Glycine max LOC100811525 (Riboflavin kinase)

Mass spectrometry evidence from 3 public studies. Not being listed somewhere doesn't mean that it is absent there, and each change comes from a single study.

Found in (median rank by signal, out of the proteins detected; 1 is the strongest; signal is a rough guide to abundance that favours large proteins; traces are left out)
seed; rank 1400 of 3500 (1 study)
leaf; rank 2400 of 7200 (1 study)
root; rank 2800 of 5500 (1 study)